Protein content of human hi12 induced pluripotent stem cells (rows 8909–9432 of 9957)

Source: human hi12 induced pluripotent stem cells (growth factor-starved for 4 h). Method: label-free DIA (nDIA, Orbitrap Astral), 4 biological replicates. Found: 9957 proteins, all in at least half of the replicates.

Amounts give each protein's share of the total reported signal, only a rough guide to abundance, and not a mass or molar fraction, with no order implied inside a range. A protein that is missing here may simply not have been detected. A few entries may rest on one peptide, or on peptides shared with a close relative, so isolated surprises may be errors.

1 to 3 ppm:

| gene | description |
| --- | --- |
| ABCA3 | Phospholipid-transporting ATPase ABCA3 |
| ABITRAM | Protein Abitram |
| ADAM19 | Disintegrin and metalloproteinase domain-containing protein 19 |
| ADCK5 | Uncharacterized aarF domain-containing protein kinase 5 |
| AEBP1 | Adipocyte enhancer-binding protein 1 |
| AKAP11 | A-kinase anchor protein 11 |
| AKNA | Microtubule organization protein AKNA |
| ALDH3B2 | Aldehyde dehydrogenase family 3 member B2 |
| ALOX15 | Polyunsaturated fatty acid lipoxygenase ALOX15 |
| ANKIB1 | Ankyrin repeat and IBR domain-containing protein 1 |
| ANKRD13C | Ankyrin repeat domain-containing protein 13C |
| ANKRD39 | Ankyrin repeat domain-containing protein 39 |
| ANKS6 | Ankyrin repeat and SAM domain-containing protein 6 |
| ANTKMT | Adenine nucleotide translocase lysine N-methyltransferase |
| AREL1 | Apoptosis-resistant E3 ubiquitin protein ligase 1 |
| ARL13B | ADP-ribosylation factor-like protein 13B |
| ARL5A | ADP-ribosylation factor-like protein 5A |
| ARMC7 | Armadillo repeat-containing protein 7 |
| ART5 | Ecto-ADP-ribosyltransferase 5 |
| ASNSD1 | Asparagine synthetase domain-containing protein 1 |
| ATP8A1 | Phospholipid-transporting ATPase IA |
| ATXN7L3 | Ataxin-7-like protein 3 |
| AUNIP | Aurora kinase A- and ninein-interacting protein |
| AXIN1 | Axin-1 |
| AZI2 | 5-azacytidine-induced protein 2 |
| AZIN1 | Antizyme inhibitor 1 |
| B3GALT1 | Beta-1,3-galactosyltransferase 1 |
| BBS1 | BBSome complex member BBS1 |
| BBS2 | BBSome complex member BBS2 |
| BCHE | Cholinesterase |
| BCL11A | BCL11 transcription factor A |
| BCL2 | Apoptosis regulator Bcl-2 |
| BCLAF3 | BCLAF1 and THRAP3 family member 3 |
| BICRAL | BRD4-interacting chromatin-remodeling complex-associated protein-like |
| BMERB1 | bMERB domain-containing protein 1 |
| BRF2 | Transcription factor IIIB 50 kDa subunit |
| BTBD1 | BTB/POZ domain-containing protein 1 |
| BTBD10 | BTB/POZ domain-containing protein 10 |
| BTBD3 | BTB/POZ domain-containing protein 3 |
| C15orf39 | Uncharacterized protein C15orf39 |
| C16orf87 | UPF0547 protein C16orf87 |
| C1orf167 | Uncharacterized protein C1orf167 |
| C4orf46 | Renal cancer differentiation gene 1 protein |
| C6orf136 | Uncharacterized protein C6orf136 |
| C9orf85 | Uncharacterized protein C9orf85 |
| CACNB2 | Voltage-dependent L-type calcium channel subunit beta-2 |
| CAPRIN2 | Caprin-2 |
| CASP10 | Caspase-10 |
| CCDC141 | Coiled-coil domain-containing protein 141 |
| CCDC66 | Coiled-coil domain-containing protein 66 |
| CCDC85B | Coiled-coil domain-containing protein 85B |
| CCHCR1 | Coiled-coil alpha-helical rod protein 1 |
| CDC25A | M-phase inducer phosphatase 1 |
| CDCA4 | Cell division cycle-associated protein 4 |
| CDKL5 | Cyclin-dependent kinase-like 5 |
| CENPA | Histone H3-like centromeric protein A |
| CEP120 | Centrosomal protein of 120 kDa |
| CEP162 | Centrosomal protein of 162 kDa |
| CEP164 | Centrosomal protein of 164 kDa |
| CEP63 | Centrosomal protein of 63 kDa |
| CEP68 | Centrosomal protein of 68 kDa |
| CEP83 | Centrosomal protein of 83 kDa |
| CEP85L | Centrosomal protein of 85 kDa-like |
| CERK | Ceramide kinase |
| CES1P1 | Putative inactive carboxylesterase 4 |
| CGREF1 | Cell growth regulator with EF hand domain protein 1 |
| CHCHD10 | Coiled-coil-helix-coiled-coil-helix domain-containing protein 10, mitochondrial |
| CHD9 | Chromodomain-helicase-DNA-binding protein 9 |
| CHRNA5 | Neuronal acetylcholine receptor subunit alpha-5 |
| CKS1B | Cyclin-dependent kinases regulatory subunit 1 |
| CLDN10 | Claudin-10 |
| CLUAP1 | Clusterin-associated protein 1 |
| CMC4 | Cx9C motif-containing protein 4 |
| CMTM8 | CKLF-like MARVEL transmembrane domain-containing protein 8 |
| CNK3/IPCEF1 | CNK3/IPCEF1 fusion protein |
| COA8 | Cytochrome c oxidase assembly factor 8 |
| COL20A1 | Collagen alpha-1(XX) chain |
| COQ10B | Coenzyme Q-binding protein COQ10 homolog B, mitochondrial |
| COQ4 | Ubiquinone biosynthesis protein COQ4 homolog, mitochondrial |
| COX10 | Protoheme IX farnesyltransferase, mitochondrial |
| CPAP | Centrosomal P4.1-associated protein |
| CPNE4 | Copine-4 |
| CPT1C | Palmitoyl thioesterase CPT1C |
| CPTP | Ceramide-1-phosphate transfer protein |
| CREB3L4 | Cyclic AMP-responsive element-binding protein 3-like protein 4 |
| CSPP1 | Centrosome and spindle pole-associated protein 1 |
| CTDSP2 | Carboxy-terminal domain RNA polymerase II polypeptide A small phosphatase 2 |
| CUEDC1 | CUE domain-containing protein 1 |
| CUL9 | Cullin-9 |
| DAB1 | Disabled homolog 1 |
| DCAF12L1 | DDB1- and CUL4-associated factor 12-like protein 1 |
| DCAF17 | DDB1- and CUL4-associated factor 17 |
| DCD | Dermcidin |
| DDI1 | Protein DDI1 homolog 1 |
| DDX25 | ATP-dependent RNA helicase DDX25 |
| DENND3 | DENN domain-containing protein 3 |
| DEPDC1 | DEP domain-containing protein 1A |
| DET1 | DET1 homolog |
| DGCR6 | Protein DGCR6 |
| DGKD | Diacylglycerol kinase delta |
| DHX32 | Putative pre-mRNA-splicing factor ATP-dependent RNA helicase DHX32 |
| DIXDC1 | Dixin |
| DLG2 | Disks large homolog 2 |
| DLGAP3 | Disks large-associated protein 3 |
| DMKN | Dermokine |
| DMWD | Dystrophia myotonica WD repeat-containing protein |
| DNAH12 | Dynein axonemal heavy chain 12 |
| DNAL4 | Dynein axonemal light chain 4 |
| DOLPP1 | Dolichyldiphosphatase 1 |
| DSEL | Dermatan-sulfate epimerase-like protein |
| DUSP22 | Dual specificity protein phosphatase 22 |
| DYNC2I1 | Cytoplasmic dynein 2 intermediate chain 1 |
| E2F3 | Transcription factor E2F3 |
| EEIG1 | Early estrogen-induced gene 1 protein |
| EEIG2 | EEIG family member 2 |
| EFCAB7 | EF-hand calcium-binding domain-containing protein 7 |
| EFHC1 | EF-hand domain-containing protein 1 |
| EFS | Embryonal Fyn-associated substrate |
| EGLN3 | Prolyl hydroxylase EGLN3 |
| EIF2AK1 | Eukaryotic translation initiation factor 2-alpha kinase 1 |
| EMILIN3 | EMILIN-3 |
| ENG | Endoglin |
| ENPP5 | Ectonucleotide pyrophosphatase/phosphodiesterase family member 5 |
| EPHX4 | Epoxide hydrolase 4 |
| ERN1 | Serine/threonine-protein kinase/endoribonuclease IRE1 |
| ESRRA | Steroid hormone receptor ERR1 |
| ESRRB | Steroid hormone receptor ERR2 |
| EVI5 | Ecotropic viral integration site 5 protein homolog |
| FAAH | Fatty-acid amide hydrolase 1 |
| FAAH2 | Fatty-acid amide hydrolase 2 |
| FAM131B | Protein FAM131B |
| FAM135A | Protein FAM135A |
| FAM161A | Protein FAM161A |
| FAM86B2/FAM86B1 | Putative protein N-methyltransferase FAM86B2 |
| FAM89B | Leucine repeat adapter protein 25 |
| FANCF | Fanconi anemia group F protein |
| FANCM | Fanconi anemia group M protein |
| FASTK | Fas-activated serine/threonine kinase |
| FAT4 | Protocadherin Fat 4 |
| FBLN2 | Fibulin-2 |
| FBN3 | Fibrillin-3 |
| FBRS | Probable fibrosin-1 |
| FBXW5 | F-box/WD repeat-containing protein 5 |
| FCHO1 | F-BAR domain only protein 1 |
| FCHSD1 | F-BAR and double SH3 domains protein 1 |
| FEM1A | Protein fem-1 homolog A |
| FEM1C | Protein fem-1 homolog C |
| FEZ1 | Fasciculation and elongation protein zeta-1 |
| FGF12 | Fibroblast growth factor 12 |
| FIGN | Fidgetin |
| FILIP1 | Filamin-A-interacting protein 1 |
| FLVCR2 | Choline/ethanolamine transporter FLVCR2 |
| FMO4 | Dimethylaniline monooxygenase [N-oxide-forming] 4 |
| FOXJ2 | Forkhead box protein J2 |
| FOXO3 | Forkhead box protein O3 |
| FOXP4 | Forkhead box protein P4 |
| FRS2 | Fibroblast growth factor receptor substrate 2 |
| FUOM | Fucose mutarotase |
| FUT1 | Galactoside alpha-(1,2)-fucosyltransferase 1 |
| FZD3 | Frizzled-3 |
| FZR1 | Fizzy-related protein homolog |
| GAL3ST3 | Galactose-3-O-sulfotransferase 3 |
| GALNT10 | Polypeptide N-acetylgalactosaminyltransferase 10 |
| GAREM1 | GRB2-associated and regulator of MAPK protein 1 |
| GCNT1 | Beta-1,3-galactosyl-O-glycosyl-glycoprotein beta-1,6-N-acetylglucosaminyltransferase |
| GCNT2 | N-acetyllactosaminide beta-1,6-N-acetylglucosaminyl-transferase |
| GDF3 | Growth/differentiation factor 3 |
| GLMP | Glycosylated lysosomal membrane protein |
| GLRX2 | Glutaredoxin-2, mitochondrial |
| GLS2 | Glutaminase liver isoform, mitochondrial |
| GLYATL1 | Glycine N-acyltransferase-like protein 1 |
| GMCL1 | Germ cell-less protein-like 1 |
| GPANK1 | G patch domain and ankyrin repeat-containing protein 1 |
| GPCPD1 | Glycerophosphocholine phosphodiesterase GPCPD1 |
| GPLD1 | Phosphatidylinositol-glycan-specific phospholipase D |
| GPR176 | G-protein coupled receptor 176 |
| GREB1 | Protein GREB1 |
| GRHL1 | Grainyhead-like protein 1 homolog |
| GRIN2A | Glutamate receptor ionotropic, NMDA 2A |
| GSTM4 | Glutathione S-transferase Mu 4 |
| HACD4 | Very-long-chain (3R)-3-hydroxyacyl-CoA dehydratase 4 |
| HACE1 | E3 ubiquitin-protein ligase HACE1 |
| HMGXB3 | HMG domain-containing protein 3 |
| HOMER2 | Homer protein homolog 2 |
| HROB | Homologous recombination OB-fold protein |
| HS6ST1 | Heparan-sulfate 6-O-sulfotransferase 1 |
| HSF2 | Heat shock factor protein 2 |
| HSPA12B | Heat shock 70 kDa protein 12B |
| HTRA3 | Serine protease HTRA3 |
| IFT43 | Intraflagellar transport protein 43 homolog |
| IFT80 | Intraflagellar transport protein 80 homolog |
| INAFM2 | Putative transmembrane protein INAFM2 |
| ING1 | Inhibitor of growth protein 1 |
| INO80D | INO80 complex subunit D |
| INPP5J | Phosphatidylinositol 4,5-bisphosphate 5-phosphatase A |
| IRF2 | Interferon regulatory factor 2 |
| IRF7 | Interferon regulatory factor 7 |
| JAZF1 | Juxtaposed with another zinc finger protein 1 |
| JUN | Transcription factor Jun |
| KATNBL1 | KATNB1-like protein 1 |
| KATNIP | Katanin-interacting protein |
| KCNA6 | Potassium voltage-gated channel subfamily A member 6 |
| KCTD17 | BTB/POZ domain-containing protein KCTD17 |
| KCTD2 | BTB/POZ domain-containing protein KCTD2 |
| KHDRBS2 | KH domain-containing, RNA-binding, signal transduction-associated protein 2 |
| KIAA0232 | Uncharacterized protein KIAA0232 |
| KIAA1549 | UPF0606 protein KIAA1549 |
| KIAA1958 | Uncharacterized protein KIAA1958 |
| KIT | Mast/stem cell growth factor receptor Kit |
| KIZ | Centrosomal protein kizuna |
| KLHL17 | Kelch-like protein 17 |
| KLHL36 | Kelch-like protein 36 |
| KPNA7 | Importin subunit alpha-8 |
| LCAT | Phosphatidylcholine-sterol acyltransferase |
| LDB2 | LIM domain-binding protein 2 |
| LEPROTL1 | Leptin receptor overlapping transcript-like 1 |
| LMF1 | Lipase maturation factor 1 |
| LMO4 | LIM domain transcription factor LMO4 |
| LRP2 | Low-density lipoprotein receptor-related protein 2 |
| LRRTM4 | Leucine-rich repeat transmembrane neuronal protein 4 |
| LSM10 | U7 snRNA-associated Sm-like protein LSm10 |
| MAGEE1 | Melanoma-associated antigen E1 |
| MAGEF1 | Melanoma-associated antigen F1 |
| MAN1C1 | Mannosyl-oligosaccharide 1,2-alpha-mannosidase IC |
| MAP2K5 | Dual specificity mitogen-activated protein kinase kinase 5 |
| MAP3K11 | Mitogen-activated protein kinase kinase kinase 11 |
| MAP3K6 | Mitogen-activated protein kinase kinase kinase 6 |
| MAP3K9 | Mitogen-activated protein kinase kinase kinase 9 |
| MAPK6 | Mitogen-activated protein kinase 6 |
| MARCHF7 | E3 ubiquitin-protein ligase MARCHF7 |
| MCEE | Methylmalonyl-CoA epimerase, mitochondrial |
| MCPH1 | Microcephalin |
| MDM4 | Protein Mdm4 |
| MFSD8 | Major facilitator superfamily domain-containing protein 8 |
| MFSD9 | Major facilitator superfamily domain-containing protein 9 |
| MKS1 | Tectonic-like complex member MKS1 |
| MMP25 | Matrix metalloproteinase-25 |
| MON1A | Vacuolar fusion protein MON1 homolog A |
| MSANTD4 | Myb/SANT-like DNA-binding domain-containing protein 4 |
| MTMR7 | Phosphatidylinositol-3-phosphate phosphatase MTMR7 |
| MYCN | N-myc proto-oncogene protein |
| MYH6 | Myosin-6 |
| MYNN | Myoneurin |
| N4BP2L2 | NEDD4-binding protein 2-like 2 |
| NACA4P | Putative nascent polypeptide-associated complex subunit alpha-like protein |
| NAT9 | Alpha/beta-tubulin-N-acetyltransferase 9 |
| NDEL1 | Nuclear distribution protein nudE-like 1 |
| NDST2 | Bifunctional heparan sulfate N-deacetylase/N-sulfotransferase 2 |
| NDUFA1 | NADH dehydrogenase [ubiquinone] 1 alpha subcomplex subunit 1 |
| NEIL3 | Endonuclease 8-like 3 |
| NEK2 | Serine/threonine-protein kinase Nek2 |
| NFE2L2 | Nuclear factor erythroid 2-related factor 2 |
| NID2 | Nidogen-2 |
| NLGN1 | Neuroligin-1 |
| NMRK2 | Nicotinamide riboside kinase 2 |
| NMU | Neuromedin-U |
| NODAL | Nodal homolog |
| NOL3 | Nucleolar protein 3 |
| NPRL2 | GATOR1 complex protein NPRL2 |
| NPTX1 | Neuronal pentraxin-1 |
| NPW | Neuropeptide W |
| NRIP3 | Nuclear receptor-interacting protein 3 |
| NRSN2 | Neurensin-2 |
| NSG1 | Neuronal vesicle trafficking-associated protein 1 |
| NUDT7 | Peroxisomal coenzyme A diphosphatase NUDT7 |
| NUDT8 | Mitochondrial coenzyme A diphosphatase NUDT8 |
| ODF2 | Outer dense fiber protein 2 |
| ODF2L | Protein BCAP |
| ORM1 | Alpha-1-acid glycoprotein 1 |
| ORMDL2 | ORM1-like protein 2 |
| OXLD1 | Oxidoreductase-like domain-containing protein 1 |
| P4HTM | Transmembrane prolyl 4-hydroxylase |
| PAK6 | Serine/threonine-protein kinase PAK 6 |
| PALB2 | Partner and localizer of BRCA2 |
| PAQR4 | Progestin and adipoQ receptor family member 4 |
| PAQR7 | Membrane progestin receptor alpha |
| PARD3B | Partitioning defective 3 homolog B |
| PARD6A | Partitioning defective 6 homolog alpha |
| PARP16 | Protein mono-ADP-ribosyltransferase PARP16 |
| PBX3 | Pre-B-cell leukemia transcription factor 3 |
| PCDHA12 | Protocadherin alpha-12 |
| PER1 | Period circadian protein homolog 1 |
| PET117 | Protein PET117 homolog, mitochondrial |
| PEX12 | Peroxisome assembly protein 12 |
| PEX2 | Peroxisome biogenesis factor 2 |
| PGAP2 | Acyltransferase PGAP2 |
| PHLDB3 | Pleckstrin homology-like domain family B member 3 |
| PHLPP2 | PH domain leucine-rich repeat-containing protein phosphatase 2 |
| PIGB | GPI alpha-1,2-mannosyltransferase 3 |
| PIGL | N-acetylglucosaminyl-phosphatidylinositol de-N-acetylase |
| PIGM | GPI alpha-1,4-mannosyltransferase I, catalytic subunit |
| PIGQ | Phosphatidylinositol N-acetylglucosaminyltransferase subunit Q |
| PIK3CD | Phosphatidylinositol 4,5-bisphosphate 3-kinase catalytic subunit delta isoform |
| PLEKHA3 | Pleckstrin homology domain-containing family A member 3 |
| PLEKHG4B | Pleckstrin homology domain-containing family G member 4B |
| PLEKHG7 | Pleckstrin homology domain-containing family G member 7 |
| PLEKHO1 | Pleckstrin homology domain-containing family O member 1 |
| PLK4 | Serine/threonine-protein kinase PLK4 |
| PLXNA4 | Plexin-A4 |
| PNMA3 | Paraneoplastic antigen Ma3 |
| POTEJ | POTE ankyrin domain family member J |
| PPM1J | Protein phosphatase 1J |
| PPP1R17 | Protein phosphatase 1 regulatory subunit 17 |
| PPP1R3B | Protein phosphatase 1 regulatory subunit 3B |
| PPP2R3C | Serine/threonine-protein phosphatase 2A regulatory subunit B'' subunit gamma |
| PPP2R5B | Serine/threonine-protein phosphatase 2A 56 kDa regulatory subunit beta isoform |
| PPRC1 | Peroxisome proliferator-activated receptor gamma coactivator-related protein 1 |
| PREX1 | Phosphatidylinositol 3,4,5-trisphosphate-dependent Rac exchanger 1 protein |
| PREX2 | Phosphatidylinositol 3,4,5-trisphosphate-dependent Rac exchanger 2 protein |
| PRKCH | Protein kinase C eta type |
| PRR5 | Proline-rich protein 5 |
| PRRG3 | Transmembrane gamma-carboxyglutamic acid protein 3 |
| PSD3 | PH and SEC7 domain-containing protein 3 |
| PSEN2 | Presenilin-2 |
| PSTK | L-seryl-tRNA(Sec) kinase |
| PURG | Purine-rich element-binding protein gamma |
| RAB11FIP3 | Rab11 family-interacting protein 3 |
| RAD51D | DNA repair protein RAD51 homolog 4 |
| RADX | RPA-related protein RADX |
| RAPGEF5 | Rap guanine nucleotide exchange factor 5 |
| RASA4B | Ras GTPase-activating protein 4B |
| RASL11B | Ras-like protein family member 11B |
| RBAK | RB-associated KRAB zinc finger protein |
| RBM48 | RNA-binding protein 48 |
| RBMXL2 | RNA-binding motif protein, X-linked-like-2 |
| RBP7 | Retinoid-binding protein 7 |
| RCBTB1 | RCC1 and BTB domain-containing protein 1 |
| RCBTB2 | RCC1 and BTB domain-containing protein 2 |
| RGPD5 | RANBP2-like and GRIP domain-containing protein 5/6 |
| RIMKLB | Beta-citrylglutamate synthase B |
| RIMS2 | Regulating synaptic membrane exocytosis protein 2 |
| RNF115 | E3 ubiquitin-protein ligase RNF115 |
| RNF13 | E3 ubiquitin-protein ligase RNF13 |
| RNF130 | E3 ubiquitin-protein ligase RNF130 |
| RNF145 | RING finger protein 145 |
| RNF166 | E3 ubiquitin-protein ligase RNF166 |
| RNF216 | E3 ubiquitin-protein ligase RNF216 |
| RNF4 | E3 ubiquitin-protein ligase RNF4 |
| RNF8 | E3 ubiquitin-protein ligase RNF8 |
| ROBO3 | Roundabout homolog 3 |
| RPS6KA6 | Ribosomal protein S6 kinase alpha-6 |
| RSRP1 | Arginine/serine-rich protein 1 |
| RTL6 | Retrotransposon Gag-like protein 6 |
| RTN4R | Reticulon-4 receptor |
| RUNX1T1 | Protein CBFA2T1 |
| RWDD3 | RWD domain-containing protein 3 |
| RYK | Tyrosine-protein kinase RYK |
| S100PBP | S100P-binding protein |
| SEMA7A | Semaphorin-7A |
| SENP5 | Sentrin-specific protease 5 |
| SENP7 | Sentrin-specific protease 7 |
| SERAC1 | Protein SERAC1 |
| SERPINA3 | Alpha-1-antichymotrypsin |
| SEZ6 | Seizure protein 6 homolog |
| SFMBT1 | Scm-like with four MBT domains protein 1 |
| SGCE | Epsilon-sarcoglycan |
| SGSM3 | Small G protein signaling modulator 3 |
| SH2B3 | SH2B adapter protein 3 |
| SH2D5 | SH2 domain-containing protein 5 |
| SHF | SH2 domain-containing adapter protein F |
| SLC15A3 | Solute carrier family 15 member 3 |
| SLC16A10 | Monocarboxylate transporter 10 |
| SLC1A1 | Excitatory amino acid transporter 3 |
| SLC22A23 | Solute carrier family 22 member 23 |
| SLC25A26 | Mitochondrial S-adenosylmethionine carrier protein |
| SLC25A28 | Mitoferrin-2 |
| SLC25A30 | Kidney mitochondrial carrier protein 1 |
| SLC25A39 | Mitochondrial glutathione transporter SLC25A39 |
| SLC25A52 | Mitochondrial nicotinamide adenine dinucleotide transporter SLC25A52 |
| SLC35B4 | Nucleotide sugar transporter SLC35B4 |
| SLC35C2 | Solute carrier family 35 member C2 |
| SLC35D2 | Nucleotide sugar transporter SLC35D2 |
| SLC36A4 | Neutral amino acid uniporter 4 |
| SLC38A4 | Sodium-coupled neutral amino acid transporter 4 |
| SLC39A8 | Metal cation symporter ZIP8 |
| SLC45A4 | Solute carrier family 45 member 4 |
| SLCO3A1 | Solute carrier organic anion transporter family member 3A1 |
| SMUG1 | Single-strand selective monofunctional uracil DNA glycosylase |
| SNAI1 | Zinc finger protein SNAI1 |
| SNAPC5 | snRNA-activating protein complex subunit 5 |
| SORCS2 | VPS10 domain-containing receptor SorCS2 |
| SPATA13 | Spermatogenesis-associated protein 13 |
| SPATA24 | Spermatogenesis-associated protein 24 |
| SPOCK1 | Testican-1 |
| SRF | Serum response factor |
| STOX2 | Storkhead-box protein 2 |
| STRA6 | Receptor for retinol uptake STRA6 |
| SYK | Tyrosine-protein kinase SYK |
| SYN3 | Synapsin-3 |
| TAF1D | TATA box-binding protein-associated factor RNA polymerase I subunit D |
| TAFAZZIN | Tafazzin |
| TANC2 | Protein TANC2 |
| TCEAL7 | Transcription elongation factor A protein-like 7 |
| TCEAL9 | Transcription elongation factor A protein-like 9 |
| TEC | Tyrosine-protein kinase Tec |
| TEP1 | Telomerase protein component 1 |
| TERT | Telomerase reverse transcriptase |
| TGDS | dTDP-D-glucose 4,6-dehydratase |
| TGIF2 | Homeobox protein TGIF2 |
| TGM5 | Protein-glutamine gamma-glutamyltransferase 5 |
| THAP3 | THAP domain-containing protein 3 |
| THAP7 | THAP domain-containing protein 7 |
| THNSL2 | Threonine synthase-like 2 |
| TIMM17A | Mitochondrial import inner membrane translocase subunit Tim17-A |
| TINAGL1 | Tubulointerstitial nephritis antigen-like |
| TMCO6 | Transmembrane and coiled-coil domain-containing protein 6 |
| TMEM125 | Transmembrane protein 125 |
| TMEM147 | BOS complex subunit TMEM147 |
| TMEM178A | Transmembrane protein 178A |
| TMEM183A | Transmembrane protein 183A |
| TMEM200A | Transmembrane protein 200A |
| TMEM219 | Insulin-like growth factor-binding protein 3 receptor |
| TMEM268 | Transmembrane protein 268 |
| TMEM35B | Transmembrane protein 35B |
| TMEM39B | Transmembrane protein 39B |
| TMEM44 | Transmembrane protein 44 |
| TMEM53 | Transmembrane protein 53 |
| TOB2 | Protein Tob2 |
| TPCN2 | Two pore channel protein 2 |
| TPGS1 | Tubulin polyglutamylase complex subunit 1 |
| TRAIP | E3 ubiquitin-protein ligase TRAIP |
| TRANK1 | TPR and ankyrin repeat-containing protein 1 |
| TRAPPC14 | Trafficking protein particle complex subunit 14 |
| TRIM54 | Tripartite motif-containing protein 54 |
| TRIM55 | Tripartite motif-containing protein 55 |
| TRMT10B | tRNA methyltransferase 10 homolog B |
| TROAP | Tastin |
| TSNARE1 | t-SNARE domain-containing protein 1 |
| TSPAN33 | Tetraspanin-33 |
| TSPYL4 | Testis-specific Y-encoded-like protein 4 |
| TTC39A | Tetratricopeptide repeat protein 39A |
| TTC8 | Tetratricopeptide repeat protein 8 |
| TXLNGY | Putative gamma-taxilin 2 |
| TXNIP | Thioredoxin-interacting protein |
| UBALD1 | UBA-like domain-containing protein 1 |
| UBE2E3 | Ubiquitin-conjugating enzyme E2 E3 |
| UBXN2A | UBX domain-containing protein 2A |
| ULBP3 | UL16-binding protein 3 |
| UNC50 | Protein unc-50 homolog |
| UPP2 | Uridine phosphorylase 2 |
| URM1 | Ubiquitin-related modifier 1 |
| USHBP1 | Harmonin-binding protein USHBP1 |
| USP45 | Ubiquitin carboxyl-terminal hydrolase 45 |
| UTY | Histone demethylase UTY |
| UVSSA | UV-stimulated scaffold protein A |
| VAV1 | Proto-oncogene vav |
| VAV3 | Guanine nucleotide exchange factor VAV3 |
| VCPKMT | Protein N-lysine methyltransferase METTL21D |
| WLS | Protein wntless homolog |
| WSB1 | WD repeat and SOCS box-containing protein 1 |
| WWC1 | Protein KIBRA |
| YBX2 | Y-box-binding protein 2 |
| YIPF2 | Protein YIPF2 |
| ZBTB44 | Zinc finger and BTB domain-containing protein 44 |
| ZBTB8A | Zinc finger and BTB domain-containing protein 8A |
| ZDHHC21 | Palmitoyltransferase ZDHHC21 |
| ZFHX2 | Zinc finger homeobox protein 2 |
| ZFP1 | Zinc finger protein 1 homolog |
| ZFP62 | Zinc finger protein 62 homolog |
| ZFYVE27 | Protrudin |
| ZGRF1 | 5'-3' DNA helicase ZGRF1 |
| ZIC3 | Zinc finger protein ZIC 3 |
| ZIK1 | Zinc finger protein interacting with ribonucleoprotein K |
| ZKSCAN1 | Zinc finger protein with KRAB and SCAN domains 1 |
| ZMAT4 | Zinc finger matrin-type protein 4 |
| ZMYM6 | Zinc finger MYM-type protein 6 |
| ZNF107 | Zinc finger protein 107 |
| ZNF14 | Zinc finger protein 14 |
| ZNF17 | Zinc finger protein 17 |
| ZNF174 | Zinc finger protein 174 |
| ZNF189 | Zinc finger protein 189 |
| ZNF197 | Zinc finger protein 197 |
| ZNF202 | Zinc finger protein 202 |
| ZNF227 | Zinc finger protein 227 |
| ZNF253 | Zinc finger protein 253 |
| ZNF263 | Zinc finger protein 263 |
| ZNF268 | Zinc finger protein 268 |
| ZNF273 | Zinc finger protein 273 |
| ZNF280D | Zinc finger protein 280D |
| ZNF320 | Zinc finger protein 320 |
| ZNF397 | Zinc finger protein 397 |
| ZNF398 | Zinc finger protein 398 |
| ZNF408 | Zinc finger protein 408 |
| ZNF506 | Zinc finger protein 506 |
| ZNF517 | Zinc finger protein 517 |
| ZNF518A | Zinc finger protein 518A |
| ZNF525 | Zinc finger protein 525 |
| ZNF551 | Zinc finger protein 551 |
| ZNF561 | Zinc finger protein 561 |
| ZNF566 | Zinc finger protein 566 |
| ZNF589 | Zinc finger protein 589 |
| ZNF613 | Zinc finger protein 613 |
| ZNF616 | Zinc finger protein 616 |
| ZNF620 | Zinc finger protein 620 |
| ZNF639 | Zinc finger protein 639 |
| ZNF652 | Zinc finger protein 652 |
| ZNF654 | Zinc finger protein 654 |
| ZNF66 | Zinc finger protein 66 |
| ZNF660 | Zinc finger protein 660 |
| ZNF677 | Zinc finger protein 677 |
| ZNF680 | Zinc finger protein 680 |
| ZNF7 | Zinc finger protein 7 |
| ZNF701 | Zinc finger protein 701 |
| ZNF708 | Zinc finger protein 708 |
| ZNF729 | Zinc finger protein 729 |
| ZNF765 | Zinc finger protein 765 |
| ZNF771 | Zinc finger protein 771 |
| ZNF773 | Zinc finger protein 773 |
| ZNF775 | Zinc finger protein 775 |
| ZNF783 | Zinc finger protein 783 |
| ZNF784 | Zinc finger protein 784 |
| ZNF792 | Zinc finger protein 792 |
| ZNF808 | Zinc finger protein 808 |
| ZNF844 | Zinc finger protein 844 |
| ZNF852 | Zinc finger protein 852 |
| ZNF888 | Zinc finger protein 888 |
| ZNF91 | Zinc finger protein 91 |
| ZRSR2 | U2 small nuclear ribonucleoprotein auxiliary factor 35 kDa subunit-related protein 2 |
| ZSCAN2 | Zinc finger and SCAN domain-containing protein 2 |
| ZSCAN29 | Zinc finger and SCAN domain-containing protein 29 |
| ZSWIM3 | Zinc finger SWIM domain-containing protein 3 |
| ZSWIM9 | Uncharacterized protein ZSWIM9 |
| ZUP1 | Zinc finger-containing ubiquitin peptidase 1 |
| ZXDC | Zinc finger protein ZXDC |